**SCG3, Secretogranin-3 in Homo sapiens [Q8WXD2]**

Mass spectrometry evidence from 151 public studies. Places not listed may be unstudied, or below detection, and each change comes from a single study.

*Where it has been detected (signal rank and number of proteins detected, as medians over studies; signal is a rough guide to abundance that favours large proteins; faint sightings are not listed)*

- TT cells	no. 37 of 8100 (1 study)
- pancreatic islets	no. 160 of 4100 (4 studies, 20 to 2700)
- cerebrospinal fluid	no. 65 of 680 (34 studies, middle half 46 to 94)
- pancreatic β-like cell spheroids	no. 140 of 2400 (1 study)
- pheochromocytoma cells	no. 210 of 3600 (1 study)
- pancreatic neuroendocrine neoplasm	no. 320 of 7000 (1 study)
- adrenal medulla	no. 340 of 2400 (1 study)
- vitreous humor	no. 180 of 600 (4 studies, 54 to 250)
- aqueous humor	no. 210 of 740 (6 studies, 89 to 270)
- stem cell-derived islets	no. 530 of 4700 (1 study)
- prefrontal cortex	no. 830 of 8500 (1 study)
- MKL-1 cells (Homo sapiens with Merkel cell polyomavirus)	no. 580 of 3900 (1 study)
- Merkel cell carcinoma xenograft tumor (Homo sapiens with Mus musculus)	no. 1000 of 11000 (1 study)
- PeTa cells	no. 610 of 3700 (1 study)
- SH-SY5Y cells	no. 1000 of 7500 (7 studies, 300 to 4800)
- KCNR cells	no. 1300 of 8700 (1 study)
- iPSC-derived neural cells	no. 1300 of 8300 (1 study)
- paraganglioma	no. 830 of 3500 (1 study)
- WaGa cells (Homo sapiens with Merkel cell polyomavirus)	no. 1100 of 4200 (1 study)
- amygdala	no. 800 of 1700 (1 study)
- hippocampus	no. 1300 of 4100 (3 studies, 1000 to 2200)
- induced neurons	no. 1800 of 6700 (4 studies, 740 to 3700)
- temporal lobe	no. 1400 of 3800 (1 study)
- blood serum	no. 830 of 1300 (1 study)
- dorsolateral prefrontal cortex	no. 1200 of 2800 (1 study)
- 22Rv1 cells	no. 1800 of 4900 (3 studies, 1600 to 2500)
- cortical neurons	no. 1200 of 2200 (1 study)
- premotor cortex	no. 1600 of 3700 (1 study)
- craniopharyngioma	no. 1900 of 5300 (1 study)
- parietal cortex	no. 1600 of 3700 (1 study)
- NBL-S cells	no. 1800 of 3900 (1 study)
- temporal cortex	no. 2100 of 5300 (1 study)
- iPSC-derived neuronal cells	no. 2600 of 7600 (1 study)
- MAST109 cells	no. 2800 of 8700 (1 study)
- iPSC-derived neurons	no. 2600 of 7500 (2 studies, 690 to 4500)
- frontal cortex	no. 1900 of 3900 (4 studies, 1100 to 4500)
- cerebral cortex	no. 2200 of 5500 (4 studies, 1300 to 2800)
- pancreatic tumor	no. 2900 of 8200 (2 studies, 2500 to 3400)
- COR-L24 cells	no. 3000 of 8500 (1 study)
- iPSC-derived midbrain dopaminergic neurons	no. 2700 of 6800 (2 studies, 690 to 4800)
- NB1 cells	no. 3100 of 8300 (2 studies, 1500 to 4700)
- cortical organoids	no. 2400 of 4900 (1 study)
- brain	no. 2400 of 5100 (3 studies, 1700 to 3600)
- Mast97 cells	no. 3200 of 8700 (1 study)
- SK-N-BE(2) cells	no. 2700 of 5600 (1 study)
- iPSC-derived dopaminergic neurons	no. 3400 of 8800 (1 study)
- middle temporal gyrus	no. 2100 of 3200 (1 study)
- midbrain organoids	no. 2900 of 6300 (1 study)
- NCI-H660 cells	no. 3600 of 9500 (1 study)
- white matter	no. 3200 of 6900 (1 study)
- substantia nigra	no. 2800 of 5000 (2 studies, 2500 to 3100)
- occipital cortex	no. 2500 of 3800 (1 study)
- high-grade glioma	no. 2800 of 4600 (1 study)
- SK-N-BE(2) cells (Homo sapiens with Human alphaherpesvirus 3)	no. 3100 of 5600 (1 study)
- cerebellum	no. 2600 of 3800 (1 study)
- melanoma	no. 4200 of 7300 (1 study)
- cerebral organoids	no. 3900 of 6100 (1 study)
- medulloblastoma	no. 4400 of 7700 (2 studies, 3500 to 5300)
- neurons	no. 3900 of 5800 (1 study)
- embryoid bodies	no. 4900 of 8900 (1 study)
- double-positive cells	no. 4000 of 5800 (1 study)
- hippocampal graft (Homo sapiens with Mus musculus)	no. 4800 of 7600 (1 study)
- embryonic stem cells	no. 5200 of 8900 (1 study)
- medulloblastoma tumor	no. 5400 of 8300 (1 study)

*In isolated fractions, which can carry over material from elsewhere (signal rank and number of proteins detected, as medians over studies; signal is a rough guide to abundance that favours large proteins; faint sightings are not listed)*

- NB-19 cells, culture medium	no. 7 of 750 (1 study)
- Kelly cells, culture medium	no. 9 of 690 (1 study)
- Man-13 embryonic stem cells, culture medium	no. 24 of 2300 (1 study)
- NCI-H2081 cells, culture medium	no. 24 of 1400 (1 study)
- pancreatic cancer stem cells, culture medium	no. 29 of 1400 (1 study)
- pancreatic cancer cells, culture medium	no. 37 of 1300 (1 study)
- hippocampus, RIPA buffer extract	no. 76 of 4200 (1 study)
- HCC4018 cells, culture medium	no. 50 of 1500 (1 study)
- cerebrospinal fluid, bead-enriched fraction	no. 43 of 880 (1 study)
- cerebrospinal fluid, depleted of abundant proteins	no. 50 of 730 (4 studies, 42 to 62)
- NBL-S cells, plasma membrane	no. 150 of 4800 (1 study)
- hippocampus, lysis buffer extract	no. 160 of 4300 (1 study)
- amniotic epithelial cells, culture medium	no. 99 of 890 (1 study)
- cerebrospinal fluid, extracellular vesicles	no. 120 of 1300 (1 study)
- induced pluripotent stem cells, culture medium	no. 150 of 1600 (1 study)
- amniotic mesenchymal stem cells, culture medium	no. 140 of 970 (1 study)
- aqueous humor, depleted of abundant proteins	no. 120 of 530 (1 study)
- retina, lysis buffer extract	no. 360 of 4400 (1 study)
- tumoroids, culture medium	no. 160 of 760 (1 study)
- iPSC-derived astrocytes, culture medium	no. 340 of 3100 (1 study)
- HBEC34-KT cells, culture medium	no. 560 of 5000 (1 study)
- retina, RIPA buffer extract	no. 680 of 4600 (1 study)
- NB-EBC1 cells, plasma membrane	no. 730 of 5000 (1 study)
- neuroblastoma xenograft, plasma membrane	no. 740 of 4300 (1 study)
- HEK293 cells, culture medium	no. 610 of 2500 (1 study)
- SK-N-BE(2)-C cells, plasma membrane	no. 980 of 4900 (1 study)
- cerebral cortex, synaptoneurosomes	no. 1300 of 5400 (1 study)

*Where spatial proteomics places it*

- nucleus (UniProt gives cytoplasmic vesicle and secretory vesicle)	NCI-H2009 cells, NCI-H727 cells

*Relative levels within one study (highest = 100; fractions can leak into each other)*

- cortical neurons 100, neural progenitor cells 6
- TT cells 100, COR-L24 cells 2
- NBL-S cells 100, SH-SY5Y cells 22

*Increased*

- myelomeningocele vs healthy fetuses, in amniotic fluid supernatant from human fetal pregnancies: 11× (n=18)
- neurons vs neural progenitor cells, in cortical neurons differentiated from human induced pluripotent stem cells vs neural progenitor cells differentiated from human induced pluripotent stem cells: 10× (n=6)
- 14 days of differentiation (PBS) vs undifferentiated, in human neural stem cells differentiated in culture for 14 days vs human neural stem cells in culture: quantified only in PBS (n=3)
- PHLDA1 silencing vs control shRNA, in human IMR-32 neuroblastoma cells stably transduced with shRNA lentivirus: 9.9× (n=5)
- Ngn2-induced neurons (18 days) vs hiPSCs, in human hiPSC-derived Ngn2-induced neurons vs human hiPSCs: 17× (n=2)
- differentiation time point 10 vs time point 1, in human iPSC-derived NGN2-induced glutamatergic neurons: 14× (n=2)
- day 6 vs day 0 of neuronal differentiation, in H9 human embryonic stem cells differentiating into induced neurons by NGN2 induction: 1.9× (n=2)
- day 8 vs day 0 of neuronal differentiation, in H9 human embryonic stem cells differentiating into induced neurons by NGN2 induction: 4.1× (n=2)
- day 10 vs day 0 of neuronal differentiation, in H9 human embryonic stem cells differentiating into induced neurons by NGN2 induction: 6.3× (n=2)
- day 12 vs day 0 of neuronal differentiation, in H9 human embryonic stem cells differentiating into induced neurons by NGN2 induction: 4.1× (n=2)
- 9 days of differentiation vs undifferentiated iPSCs, in human iPSC-derived NGN2-induced glial-free excitatory neurons (igNeurons) differentiated from iPSCs: 61× (n=3)
- day 40 neurons vs undifferentiated iPSCs, in human iPSC-derived NGN2-induced glial-free excitatory neurons (igNeurons) differentiated from iPSCs: 16× (n=3)
- day 7 of neuronal induction vs undifferentiated iPSCs, in human iPSC-derived cells carrying doxycycline-inducible NGN2, cultured feeder-free: 29× (n=3)
- day 14 of neuronal induction vs undifferentiated iPSCs, in human iPSC-derived cells carrying doxycycline-inducible NGN2, cultured feeder-free: 26× (n=3)
- iPSC 201B7 vs parental dermal fibroblasts, in human induced pluripotent stem cells 201B7 vs human dermal fibroblasts HDF1388 in culture: quantified only in iPSC (n=3)
- day 7 of neuronal differentiation vs undifferentiated iPSCs, in human KOLF2.1J iPSCs differentiated into neurons in culture: quantified only in day 7 (n=5)
- day 10 of neuronal differentiation vs undifferentiated iPSCs, in human KOLF2.1J iPSCs differentiated into neurons in culture: quantified only in day 10 (n=5)
- day 14 of neuronal differentiation vs undifferentiated iPSCs, in human KOLF2.1J iPSCs differentiated into neurons in culture: quantified only in day 14 (n=5)
- day 21 of neuronal differentiation vs undifferentiated iPSCs, in human KOLF2.1J iPSCs differentiated into neurons in culture: quantified only in day 21 (n=5)
- day 5 vs day 0 of doxycycline-induced NGN3 differentiation, in human NGN3-inducible iPSC-derived neurons (NGN3m line) differentiated in culture: quantified only in Day 5 (n=3)
- day 5 vs day 3 of doxycycline-induced NGN3 differentiation, in human NGN3-inducible iPSC-derived neurons (NGN3m line) differentiated in culture: quantified only in Day 5 (n=3)
- MYLIP knockdown vs non-targeting control, in lysosomes isolated by Lyso-IP from human K562 CRISPRi cells (total lysosomal extract): 2× (n=3)
- ATP6V1E1 knockdown vs non-targeting control, in lysosomes isolated by Lyso-IP from human K562 CRISPRi cells (total lysosomal extract): 5.3× (n=3)
- day 15 of differentiation vs day 0, wild type, in human LUHMES cells differentiated towards neurons in culture: quantified only in WT day 15 (n=3)
- large cell neuroendocrine carcinoma vs adenocarcinoma, in early-stage non-small cell lung cancer tumours: 6.1× (n=10)
- neural progenitor cells vs pluripotent stem cells, in neural progenitor cells differentiated from human induced pluripotent stem cells vs human induced pluripotent stem cells: quantified only in NPC (n=6)
- signet ring carcinoma cells vs non-cancerous epithelial cells, in laser-microdissected cells from formalin-fixed prostate tissue of a patient with signet ring cell carcinoma: quantified only in signet ring cells (n=3)
- retinoic acid (7 days) vs vehicle, in human SH-SY5Y neuroblastoma cells: 1.7× (n=3)
- differentiated vs undifferentiated, wild type, in human SH-SY5Y neuroblastoma cells: 21× (n=3)
- retinoic acid in 10% FBS for 6 days vs undifferentiated, in human SH-SY5Y neuroblastoma cells: 3.1× (n=3)
- retinoic acid then retinoic acid plus TPA in 10% FBS for 6 days vs undifferentiated, in human SH-SY5Y neuroblastoma cells: 1.6× (n=3)
- retinoic acid in 3% FBS for 6 days vs undifferentiated, in human SH-SY5Y neuroblastoma cells: 3.9× (n=3)
- retinoic acid then retinoic acid plus TPA in 3% FBS for 6 days vs undifferentiated, in human SH-SY5Y neuroblastoma cells: 3.4× (n=3)
- day 60 vs day 40, in intact dorsal forebrain-enriched telencephalic organoids grown from human H9 embryonic stem cells: 1.6× (n=3)
- M1 polarization (LPS + IFN-γ, 24 h) vs resting M0, serglycin knockout cells, in secretome (serum-free conditioned medium) of PMA-differentiated human THP-1 macrophages: quantified only in KO M1 (n=3)

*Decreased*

- subarachnoid hemorrhage vs control, in cerebrospinal fluid from human patients: 2.4× (n=4)
- embryoid body differentiation vs undifferentiated stem cells, in embryoid bodies differentiated from human H9 embryonic stem cells vs human H9 embryonic stem cells: 2.6× (n=3)
- day 1 vs day 0 of neuronal differentiation, in H9 human embryonic stem cells differentiating into induced neurons by NGN2 induction: 2.3× (n=2)
- day 2 vs day 0 of neuronal differentiation, in H9 human embryonic stem cells differentiating into induced neurons by NGN2 induction: 3.5× (n=2)
- day 4 vs day 0 of neuronal differentiation, in H9 human embryonic stem cells differentiating into induced neurons by NGN2 induction: 1.7× (n=2)
- FAM134A/C double knockout vs wild type, in day-12 induced neurons derived from human H9 embryonic stem cells: 1.4× (n=3); this study has 5 more such comparisons
- day 21 vs day 15 of differentiation, in human iPSC-derived NGN2-induced glial-free excitatory neurons (igNeurons) differentiated from iPSCs: 1.5× (n=3)
- HSV-1 (MOI 1, 5 days) vs mock infection, in human iPSC-derived (KOLF2.1J) neurons differentiated for 21 days: 1.6× (n=3)
- TA shRNA knockdown vs wild type (10 days), in human MKL-1 Merkel cell carcinoma cells: 1.6× (n=3)
- ALKAL2 (24 h) vs untreated, in human NB1 neuroblastoma cells: 1.3× (n=2)
- day 120 vs day 40 in hSYN1::dTomato+ neurons, in hSYN1::dTomato-positive cells FACS-sorted from telencephalic organoids grown from human H9 dual reporter stem cells: 1.6× (n=3)
- heterozygous USP7 knockout vs wild type, differentiated, in human SH-SY5Y neuroblastoma cells: 2× (n=3)

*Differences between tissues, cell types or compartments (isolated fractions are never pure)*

- density fraction 4 (endo-lysosomal-enriched EVs) vs fraction 1 (plasma membrane-enriched EVs), in extracellular vesicles isolated by density gradient from postmortem brain tissue of individuals with Alzheimer's disease: 2.6× higher (n=8)
- density fraction 7 (mitochondria-enriched EVs) vs fraction 4 (endo-lysosomal-enriched EVs), in extracellular vesicles isolated by density gradient from postmortem brain tissue of individuals with Alzheimer's disease: 2× lower (n=8)
- isolated cerebral vessels vs bulk cortical tissue, in cortical brain tissue of healthy adult humans: 7× lower (n=4)
- extracellular vesicles vs input CSF, in Homo sapiens cerebrospinal fluid: 4.5× lower (n=2, technical repeats)
- islets vs exocrine tissue, non-pregnant, in Homo sapiens: 21× higher (n=6)
- PC3 vs 22RV1 cells, both vehicle controls in full medium, in Homo sapiens: quantified only in 22RV1 control (n=2)